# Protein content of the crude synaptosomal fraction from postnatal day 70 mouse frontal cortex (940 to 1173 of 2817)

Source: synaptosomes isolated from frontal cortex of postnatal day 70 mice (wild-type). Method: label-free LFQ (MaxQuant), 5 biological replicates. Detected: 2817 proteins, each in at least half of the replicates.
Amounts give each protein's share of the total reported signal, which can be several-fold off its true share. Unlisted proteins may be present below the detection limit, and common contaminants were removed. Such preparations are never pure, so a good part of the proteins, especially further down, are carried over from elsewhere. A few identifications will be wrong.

940. Ptpa (Serine/threonine-protein phosphatase 2A activator): 150 ppm, usual location: cytoplasm and nucleus
941. Adap1 (ArfGAP with dual PH domains 1): 150 ppm
942. Hnrnpa2b1 (Heterogeneous nuclear ribonucleoproteins A2/B1): 150 ppm, usual location: nucleus and nucleoplasm
943. Ppp3r1 (Calcineurin subunit B type 1): 150 ppm, usual location: cytoplasm and cytosol
944. Tprg1l (Tumor protein p63-regulated gene 1-like protein): 150 ppm, usual location: cytoplasmic vesicle and secretory vesicle
945. Lin7c (Protein lin-7 homolog C): 150 ppm, usual location: cell membrane and basolateral cell membrane
946. Ugp2 (UTP--glucose-1-phosphate uridylyltransferase): 150 ppm, usual location: cytoplasm
947. Glrx3 (Glutaredoxin-3): 150 ppm, usual location: cytoplasm and cytosol
948. Pdcd6 (Programmed cell death protein 6): 150 ppm, usual location: endoplasmic reticulum and cytoplasmic vesicle
949. Opa3 (Optic atrophy 3 protein homolog): 150 ppm, usual location: mitochondrion
950. Psmb4 (Proteasome subunit beta type-4): 150 ppm, usual location: cytoplasm and nucleus
951. Bcas1 (Breast carcinoma-amplified sequence 1 homolog): 150 ppm, usual location: cytoplasm
952. Skt (Sickle tail protein): 150 ppm, usual location: cytoplasm and cytoskeleton
953. Reep5 (Receptor expression-enhancing protein 5): 150 ppm, usual location: endoplasmic reticulum and sarcoplasmic reticulum membrane
954. Arf5 (ADP-ribosylation factor 5): 150 ppm, usual location: Golgi and cytoplasm
955. Stxbp5 (Syntaxin-binding protein 5): 140 ppm, usual location: cytoplasm and cell membrane
956. Slc7a5 (Large neutral amino acids transporter small subunit 1): 140 ppm, usual location: apical cell membrane and cell membrane
957. Kcna2 (Potassium voltage-gated channel subfamily A member 2): 140 ppm, usual location: cell membrane and membrane
958. Sars1 (Serine--tRNA ligase, cytoplasmic): 140 ppm, usual location: cytoplasm and nucleus
959. Ttc7b (Tetratricopeptide repeat protein 7B): 140 ppm, usual location: cytoplasm and cytosol
960. Trim2 (Tripartite motif-containing protein 2): 140 ppm, usual location: cytoplasm
961. Pp2d1 (Protein phosphatase 2C-like domain-containing protein 1): 140 ppm
962. Farp1 (FERM, ARHGEF and pleckstrin domain-containing protein 1): 140 ppm, usual location: cell membrane and synapse
963. Ctnnd2 (Catenin delta-2): 140 ppm, usual location: nucleus and cell junction
964. Grb2 (Growth factor receptor-bound protein 2): 140 ppm, usual location: nucleus and cytoplasm
965. Dync1li2 (Cytoplasmic dynein 1 light intermediate chain 2): 140 ppm, usual location: cytoplasm and cytoskeleton
966. Sort1 (Sortilin): 140 ppm, usual location: Golgi and endosome membrane
967. Farsa (Phenylalanine--tRNA ligase alpha subunit): 140 ppm, usual location: cytoplasm
968. Gdpd1 (Lysophospholipase D GDPD1): 140 ppm, usual location: cytoplasm and membrane
969. Arhgef2 (Rho guanine nucleotide exchange factor 2): 140 ppm, usual location: cytoplasm and cytoskeleton
970. Ppp5c (Serine/threonine-protein phosphatase 5): 140 ppm, usual location: nucleus and cytoplasm
971. Prrt1 (Proline-rich transmembrane protein 1): 140 ppm, usual location: cell membrane and synapse
972. Ppa2 (Inorganic pyrophosphatase 2, mitochondrial): 140 ppm, usual location: mitochondrion
973. Fhl1 (Four and a half LIM domains protein 1): 140 ppm, usual location: cytoplasm and nucleus
974. Tm9sf2 (Transmembrane 9 superfamily member 2): 140 ppm, usual location: endosome membrane and Golgi
975. Gad1 (Glutamate decarboxylase 1): 140 ppm
976. Dnajc11 (DnaJ homolog subfamily C member 11): 140 ppm, usual location: mitochondrion
977. Ogt (UDP-N-acetylglucosamine--peptide N-acetylglucosaminyltransferase 110 kDa subunit): 140 ppm, usual location: cytoplasm and nucleus
978. Grm2 (Metabotropic glutamate receptor 2): 140 ppm, usual location: cell membrane and synapse
979. Dctn1 (Dynactin subunit 1): 140 ppm, usual location: cytoplasm and cytoskeleton
980. Erlin2 (Erlin-2): 140 ppm, usual location: endoplasmic reticulum
981. Cdc42bpb (Serine/threonine-protein kinase MRCK beta): 140 ppm, usual location: cytoplasm and cell membrane
982. Nt5dc3 (5'-nucleotidase domain-containing protein 3): 140 ppm
983. Apmap (Adipocyte plasma membrane-associated protein): 140 ppm, usual location: membrane
984. Reep2 (Receptor expression-enhancing protein 2): 140 ppm, usual location: membrane
985. Atad3a (ATPase family AAA domain-containing protein 3A): 140 ppm, usual location: mitochondrion
986. Slc38a3 (Sodium-coupled neutral amino acid transporter 3): 140 ppm, usual location: cell membrane and basolateral cell membrane
987. Etfdh (Electron transfer flavoprotein-ubiquinone oxidoreductase, mitochondrial): 140 ppm, usual location: mitochondrion
988. Prkcsh (Glucosidase 2 subunit beta): 140 ppm, usual location: endoplasmic reticulum
989. Ckap5 (Cytoskeleton-associated protein 5): 140 ppm, usual location: cytoplasm and cytoskeleton
990. Anxa7 (Annexin A7): 140 ppm
991. Sdc3 (Syndecan-3): 140 ppm, usual location: cell membrane
992. Cdipt (CDP-diacylglycerol--inositol 3-phosphatidyltransferase): 140 ppm, usual location: endoplasmic reticulum and cell membrane
993. Ndrg1 (Protein NDRG1): 140 ppm, usual location: cytoplasm and cytosol
994. Syngap1 (Ras/Rap GTPase-activating protein SynGAP): 140 ppm, usual location: membrane and synapse
995. Ppm1h (Protein phosphatase 1H): 140 ppm, usual location: nucleus and cytoplasm
996. Ivd (Isovaleryl-CoA dehydrogenase, mitochondrial): 140 ppm, usual location: mitochondrion
997. Hgs (Hepatocyte growth factor-regulated tyrosine kinase substrate): 140 ppm, usual location: cytoplasm and early endosome membrane
998. Ddx1 (ATP-dependent RNA helicase DDX1): 140 ppm, usual location: nucleus and cytoplasm
999. Rogdi (Protein rogdi homolog): 140 ppm, usual location: nucleus and presynapse
1000. Numbl (Numb-like protein): 140 ppm, usual location: cytoplasm
1001. Tmed7 (Transmembrane emp24 domain-containing protein 7): 140 ppm
1002. Tecr (Very-long-chain enoyl-CoA reductase): 140 ppm, usual location: endoplasmic reticulum
1003. Rida (2-iminobutanoate/2-iminopropanoate deaminase): 140 ppm, usual location: cytoplasm and nucleus
1004. Crk (Adapter molecule crk): 140 ppm, usual location: cytoplasm and cell membrane
1005. Micos13 (MICOS complex subunit MIC13): 140 ppm, usual location: mitochondrion
1006. Kiaa1549 (UPF0606 protein KIAA1549): 140 ppm, usual location: membrane and cell projection
1007. Psmd4 (26S proteasome non-ATPase regulatory subunit 4): 140 ppm
1008. Agap3 (Arf-GAP with GTPase, ANK repeat and PH domain-containing protein 3): 140 ppm, usual location: cytoplasm
1009. Mob4 (MOB-like protein phocein): 130 ppm, usual location: cytoplasm and perinuclear region
1010. Ptprs (Receptor-type tyrosine-protein phosphatase S): 130 ppm, usual location: cell membrane and cell projection
1011. Gpc1 (Glypican-1): 130 ppm, usual location: cell membrane and endosome
1012. Nudc (Nuclear migration protein nudC): 130 ppm, usual location: cytoplasm and cytoskeleton
1013. Fech (Ferrochelatase, mitochondrial): 130 ppm, usual location: mitochondrion
1014. Pcca (Propionyl-CoA carboxylase alpha chain, mitochondrial): 130 ppm, usual location: mitochondrion
1015. Usp14 (Ubiquitin carboxyl-terminal hydrolase 14): 130 ppm, usual location: cytoplasm and cell membrane
1016. Atp5pf (ATP synthase peripheral stalk subunit F6, mitochondrial): 130 ppm, usual location: mitochondrion
1017. Bphl (Serine hydrolase BPHL): 130 ppm, usual location: mitochondrion
1018. Eif2s1 (Eukaryotic translation initiation factor 2 subunit 1): 130 ppm, usual location: cytoplasm and stress granule
1019. Upf1 (Regulator of nonsense transcripts 1): 130 ppm, usual location: cytoplasm and p-body
1020. Eif4e (Eukaryotic translation initiation factor 4E): 130 ppm, usual location: cytoplasm and p-body
1021. Prkar1b (cAMP-dependent protein kinase type I-beta regulatory subunit): 130 ppm, usual location: cell membrane
1022. Ubfd1 (Ubiquitin domain-containing protein UBFD1): 130 ppm
1023. Ndrg4 (Protein NDRG4): 130 ppm, usual location: cytoplasm and cytosol
1024. Cops7a (COP9 signalosome complex subunit 7a): 130 ppm, usual location: cytoplasm and nucleus
1025. Atad1 (Outer mitochondrial transmembrane helix translocase): 130 ppm, usual location: mitochondrion and peroxisome
1026. Rtcb (RNA-splicing ligase RtcB homolog): 130 ppm, usual location: nucleus and cytoplasm
1027. Coq9 (Ubiquinone biosynthesis protein COQ9, mitochondrial): 130 ppm, usual location: mitochondrion
1028. Acot9 (Acyl-coenzyme A thioesterase 9, mitochondrial): 130 ppm, usual location: mitochondrion
1029. Ewsr1 (RNA-binding protein EWS): 130 ppm, usual location: nucleus and cytoplasm
1030. Aldh1b1 (Aldehyde dehydrogenase X, mitochondrial): 130 ppm, usual location: mitochondrion
1031. Lrrc7 (Leucine-rich repeat-containing protein 7): 130 ppm, usual location: cytoplasm and postsynaptic density
1032. Praf2 (PRA1 family protein 2): 130 ppm, usual location: endosome membrane
1033. Afg3l2 (Mitochondrial inner membrane m-AAA protease component AFG3L2): 130 ppm, usual location: mitochondrion
1034. Acyp1 (Acylphosphatase-1): 130 ppm
1035. Clu (Clusterin): 130 ppm, usual location: secreted and nucleus
1036. Syt2 (Synaptotagmin-2): 130 ppm, usual location: cytoplasmic vesicle and secretory vesicle
1037. Iqsec2 (IQ motif and SEC7 domain-containing protein 2): 130 ppm, usual location: cytoplasm
1038. Cyp46a1 (Cholesterol 24-hydroxylase): 130 ppm, usual location: endoplasmic reticulum and microsome membrane
1039. Ttn (Titin): 130 ppm, usual location: cytoplasm and nucleus
1040. Stx7 (Syntaxin-7): 130 ppm, usual location: early endosome membrane
1041. Cpne5 (Copine-5): 130 ppm, usual location: perikaryon and cell projection
1042. Cntnap2 (Contactin-associated protein-like 2): 130 ppm, usual location: membrane and cell projection
1043. Nln (Neurolysin, mitochondrial): 130 ppm, usual location: mitochondrion and cytoplasm
1044. Ppfia3 (Liprin-alpha-3): 130 ppm, usual location: cytoplasm and cytoplasmic vesicle
1045. Stxbp5l (Syntaxin-binding protein 5-like): 130 ppm, usual location: cytoplasm and cell membrane
1046. Eif5a (Eukaryotic translation initiation factor 5A-1): 130 ppm, usual location: cytoplasm and nucleus
1047. Hpca (Neuron-specific calcium-binding protein hippocalcin): 130 ppm, usual location: cytoplasm and cytosol
1048. Rhot1 (Mitochondrial Rho GTPase 1): 130 ppm, usual location: mitochondrion
1049. Scn2a (Sodium channel protein type 2 subunit alpha): 130 ppm, usual location: cell membrane
1050. D430041D05Rik (RIKEN cDNA D430041D05 gene): 130 ppm
1051. Pdk3 ([Pyruvate dehydrogenase (acetyl-transferring)] kinase isozyme 3, mitochondrial): 130 ppm, usual location: mitochondrion
1052. Fbxl16 (F-box/LRR-repeat protein 16): 130 ppm
1053. Unc13a (Protein unc-13 homolog A): 130 ppm, usual location: cytoplasm and cell membrane
1054. Mapre3 (Microtubule-associated protein RP/EB family member 3): 130 ppm, usual location: cytoplasm and cytoskeleton
1055. Rer1 (Protein RER1): 130 ppm, usual location: Golgi
1056. Dnajb11 (DnaJ homolog subfamily B member 11): 130 ppm, usual location: endoplasmic reticulum
1057. Strap (Serine-threonine kinase receptor-associated protein): 130 ppm, usual location: cytoplasm and nucleus
1058. Sh3bgrl3 (SH3 domain-binding glutamic acid-rich-like protein 3): 130 ppm, usual location: cytoplasm and cytosol
1059. Stam (Signal transducing adapter molecule 1): 130 ppm, usual location: cytoplasm and early endosome membrane
1060. Vat1 (Synaptic vesicle membrane protein VAT-1 homolog): 130 ppm, usual location: cytoplasm and mitochondrion
1061. Cox7a2 (Cytochrome c oxidase subunit 7A2, mitochondrial): 130 ppm, usual location: mitochondrion
1062. Dlgap1 (Disks large-associated protein 1): 130 ppm, usual location: cell membrane and postsynaptic density
1063. Aldh1a1 (Aldehyde dehydrogenase 1A1): 130 ppm, usual location: cytoplasm and cytosol
1064. Sacm1l (Phosphatidylinositol-3-phosphatase SAC1): 130 ppm, usual location: endoplasmic reticulum and Golgi
1065. Elob (Elongin-B): 120 ppm, usual location: nucleus
1066. Nars1 (Asparagine--tRNA ligase, cytoplasmic): 120 ppm, usual location: cytoplasm
1067. Lrp1 (Prolow-density lipoprotein receptor-related protein 1): 120 ppm, usual location: cell membrane and membrane
1068. Rpl37a (Large ribosomal subunit protein eL43): 120 ppm, usual location: cytoplasm
1069. Gnai3 (Guanine nucleotide-binding protein G(i) subunit alpha-3): 120 ppm, usual location: cytoplasm and cell membrane
1070. Slc4a4 (Anion exchange protein): 120 ppm
1071. Vwa8 (von Willebrand factor A domain-containing protein 8): 120 ppm, usual location: mitochondrion
1072. Dync1i1 (Cytoplasmic dynein 1 intermediate chain 1): 120 ppm, usual location: cytoplasm and chromosome
1073. Rplp1 (Large ribosomal subunit protein P1): 120 ppm
1074. Atp6v1f (V-type proton ATPase subunit F): 120 ppm, usual location: cytoplasmic vesicle and secretory vesicle
1075. Mark1 (Serine/threonine-protein kinase MARK1): 120 ppm, usual location: cell membrane and cytoplasm
1076. Nap1l4 (Nucleosome assembly protein 1-like 4): 120 ppm, usual location: nucleus and cytoplasm
1077. Vars1 (Valine--tRNA ligase): 120 ppm
1078. Bri3bp (BRI3-binding protein): 120 ppm, usual location: mitochondrion
1079. Pkp4 (Plakophilin-4): 120 ppm, usual location: cell junction and desmosome
1080. Erp44 (Endoplasmic reticulum resident protein 44): 120 ppm, usual location: endoplasmic reticulum
1081. Rhog (Rho-related GTP-binding protein RhoG): 120 ppm, usual location: cell membrane
1082. Dhrs1 (Dehydrogenase/reductase SDR family member 1): 120 ppm, usual location: endoplasmic reticulum
1083. Hmox2 (Heme oxygenase 2): 120 ppm, usual location: microsome membrane and endoplasmic reticulum
1084. Chordc1 (Cysteine and histidine-rich domain-containing protein 1): 120 ppm
1085. Mfn2 (Mitofusin-2): 120 ppm, usual location: mitochondrion
1086. Tbc1d24 (TBC1 domain family member 24): 120 ppm, usual location: cell membrane and cytoplasm
1087. Cdc37 (Hsp90 co-chaperone Cdc37): 120 ppm, usual location: cytoplasm
1088. Mtarc2 (Mitochondrial amidoxime reducing component 2): 120 ppm, usual location: mitochondrion and peroxisome
1089. Cpe (Carboxypeptidase E): 120 ppm, usual location: cytoplasmic vesicle and secretory vesicle
1090. Cadps2 (Calcium-dependent secretion activator 2): 120 ppm, usual location: cytoplasmic vesicle membrane and synapse
1091. Psma2 (Proteasome subunit alpha type-2): 120 ppm, usual location: cytoplasm and nucleus
1092. Cntfr (Ciliary neurotrophic factor receptor subunit alpha): 120 ppm, usual location: cell membrane
1093. Ensa (Alpha-endosulfine): 120 ppm, usual location: cytoplasm
1094. Romo1 (Reactive oxygen species modulator 1): 120 ppm, usual location: mitochondrion
1095. Slc9a1 (Sodium/hydrogen exchanger 1): 120 ppm, usual location: cell membrane and basolateral cell membrane
1096. Scamp3 (Secretory carrier-associated membrane protein 3): 120 ppm, usual location: membrane
1097. Crmp1 (Dihydropyrimidinase-related protein 1): 120 ppm
1098. Rpl19 (Large ribosomal subunit protein eL19): 120 ppm, usual location: cytoplasm
1099. Serpina1e (Alpha-1-antitrypsin 1-5): 120 ppm, usual location: secreted
1100. Gpr37l1 (G-protein coupled receptor 37-like 1): 120 ppm, usual location: cell membrane and cell projection
1101. Coro1b (Coronin-1B): 120 ppm, usual location: cytoplasm and cytoskeleton
1102. Asah1 (Acid ceramidase): 120 ppm, usual location: lysosome and secreted
1103. Snx27 (Sorting nexin-27): 120 ppm, usual location: early endosome membrane and cytoplasm
1104. Naxd (ATP-dependent (S)-NAD(P)H-hydrate dehydratase): 120 ppm, usual location: mitochondrion
1105. Dynlrb1 (Dynein light chain roadblock-type 1): 120 ppm, usual location: cytoplasm and cytoskeleton
1106. Pals2 (Protein PALS2): 120 ppm, usual location: membrane
1107. Tln2 (Talin-2): 120 ppm, usual location: cytoplasm and cell junction
1108. Mapk3 (Mitogen-activated protein kinase 3): 120 ppm, usual location: cytoplasm and nucleus
1109. Ergic1 (Endoplasmic reticulum-Golgi intermediate compartment protein 1): 120 ppm, usual location: endoplasmic reticulum and Golgi
1110. Map1lc3b (Microtubule-associated protein 1 light chain 3 beta): 120 ppm, usual location: cytoplasmic vesicle and autophagosome membrane
1111. Grm5 (Metabotropic glutamate receptor 5): 120 ppm, usual location: cell membrane
1112. Gas7 (Growth arrest-specific protein 7): 110 ppm, usual location: cytoplasm
1113. Rpl35a (Large ribosomal subunit protein eL33): 110 ppm, usual location: cytoplasm
1114. Syn3 (Synapsin-3): 110 ppm, usual location: cytoplasmic vesicle and secretory vesicle
1115. Gnb4 (Guanine nucleotide-binding protein subunit beta-4): 110 ppm
1116. Synj2bp (Synaptojanin-2-binding protein): 110 ppm, usual location: mitochondrion and cytoplasm
1117. Get3 (ATPase GET3): 110 ppm, usual location: cytoplasm and endoplasmic reticulum
1118. Arl8b (ADP-ribosylation factor-like protein 8B): 110 ppm, usual location: late endosome membrane and lysosome
1119. Gak (Cyclin-G-associated kinase): 110 ppm, usual location: cytoplasm and perinuclear region
1120. Ppp1r9a (Neurabin-1): 110 ppm
1121. Rpl38 (Large ribosomal subunit protein eL38): 110 ppm, usual location: cytoplasm
1122. Vat1l (Synaptic vesicle membrane protein VAT-1 homolog-like): 110 ppm
1123. Cndp2 (Cytosolic non-specific dipeptidase): 110 ppm, usual location: cytoplasm
1124. Itm2c (Integral membrane protein 2C): 110 ppm, usual location: lysosome and cell membrane
1125. Lrpprc (Leucine-rich PPR motif-containing protein, mitochondrial): 110 ppm, usual location: mitochondrion and nucleus
1126. Ociad1 (OCIA domain-containing protein 1): 110 ppm, usual location: endosome
1127. Armc1 (Armadillo repeat-containing protein 1): 110 ppm, usual location: cytoplasm and mitochondrion
1128. Dbn1 (Drebrin): 110 ppm, usual location: cytoplasm and cell projection
1129. Cyria (CYFIP-related Rac1 interactor A): 110 ppm, usual location: membrane
1130. Efr3b (Protein EFR3 homolog B): 110 ppm, usual location: cell membrane and cytoplasm
1131. Cops3 (COP9 signalosome complex subunit 3): 110 ppm, usual location: cytoplasm and nucleus
1132. Ccny (Cyclin-Y): 110 ppm, usual location: cell membrane
1133. Frrs1l (DOMON domain-containing protein FRRS1L): 110 ppm, usual location: cell membrane and synapse
1134. Ndufb1 (NADH dehydrogenase [ubiquinone] 1 beta subcomplex subunit 1): 110 ppm, usual location: mitochondrion
1135. Kif5c (Kinesin heavy chain isoform 5C): 110 ppm, usual location: cytoplasm and cytoskeleton
1136. Psmd1 (26S proteasome non-ATPase regulatory subunit 1): 110 ppm
1137. Mtcl3 (Microtubule cross-linking factor 3): 110 ppm, usual location: membrane
1138. Ablim2 (Actin-binding LIM protein 2): 110 ppm, usual location: cytoplasm
1139. Grhpr (Glyoxylate reductase/hydroxypyruvate reductase): 110 ppm
1140. Pgp (Glycerol-3-phosphate phosphatase): 110 ppm
1141. Gabrb3 (Gamma-aminobutyric acid receptor subunit beta-3): 110 ppm, usual location: postsynaptic cell membrane and cell membrane
1142. Elfn2 (Protein phosphatase 1 regulatory subunit 29): 110 ppm, usual location: membrane
1143. Rab21 (Ras-related protein Rab-21): 110 ppm, usual location: endoplasmic reticulum and Golgi
1144. Rap1gap (Rap1 GTPase-activating protein 1): 110 ppm, usual location: Golgi
1145. Fkbp3 (Peptidyl-prolyl cis-trans isomerase FKBP3): 110 ppm, usual location: nucleus
1146. Gfap (Glial fibrillary acidic protein): 110 ppm, usual location: cytoplasm
1147. Rasal1 (RasGAP-activating-like protein 1): 110 ppm
1148. Camk4 (Calcium/calmodulin-dependent protein kinase type IV): 110 ppm, usual location: cytoplasm and nucleus
1149. Strn4 (Striatin-4): 110 ppm, usual location: cytoplasm and membrane
1150. Gabbr1 (Gamma-aminobutyric acid type B receptor subunit 1): 110 ppm, usual location: cell membrane and postsynaptic cell membrane
1151. Sugt1 (Protein SGT1 homolog): 110 ppm, usual location: cytoplasm and nucleus
1152. Adcy9 (Adenylate cyclase type 9): 110 ppm, usual location: cell membrane
1153. Comtd1 (Catechol O-methyltransferase domain-containing protein 1): 110 ppm, usual location: membrane
1154. Fth1 (Ferritin heavy chain): 110 ppm, usual location: cytoplasm and cytoplasmic vesicle
1155. Adgrl1 (Adhesion G protein-coupled receptor L1): 110 ppm, usual location: cell membrane and cell projection
1156. Abr (Active breakpoint cluster region-related protein): 110 ppm, usual location: cell projection and dendritic spine
1157. Timm9 (Mitochondrial import inner membrane translocase subunit Tim9): 110 ppm, usual location: mitochondrion
1158. Myo18a (Unconventional myosin-XVIIIa): 110 ppm, usual location: Golgi and cytoplasm
1159. Phactr1 (Phosphatase and actin regulator 1): 110 ppm, usual location: cytoplasm and synapse
1160. Chl1 (Neural cell adhesion molecule L1-like protein): 110 ppm, usual location: cell membrane and secreted
1161. Cops7b (COP9 signalosome complex subunit 7b): 110 ppm, usual location: cytoplasm and nucleus
1162. Ndufv3 (NADH:ubiquinone oxidoreductase core subunit V3): 110 ppm
1163. Lactb (Serine beta-lactamase-like protein LACTB, mitochondrial): 110 ppm, usual location: mitochondrion
1164. Capns1 (Calpain small subunit 1): 110 ppm, usual location: cytoplasm and cell membrane
1165. Rad23b (UV excision repair protein RAD23 homolog B): 110 ppm, usual location: nucleus and cytoplasm
1166. Psmc1 (26S proteasome regulatory subunit 4): 110 ppm, usual location: cytoplasm and nucleus
1167. Snx1 (Sorting nexin-1): 110 ppm, usual location: endosome membrane and Golgi
1168. Nectin1 (Nectin-1): 110 ppm, usual location: cell membrane and cell junction
1169. Gspt1 (Eukaryotic peptide chain release factor GTP-binding subunit ERF3A): 110 ppm
1170. Blvrb (Flavin reductase (NADPH)): 110 ppm, usual location: cytoplasm
1171. Cryz (Quinone oxidoreductase): 110 ppm, usual location: cytoplasm
1172. Dgkb (Diacylglycerol kinase beta): 110 ppm, usual location: postsynaptic cell membrane and cell membrane
1173. Marchf5 (E3 ubiquitin-protein ligase MARCHF5): 110 ppm, usual location: mitochondrion and endoplasmic reticulum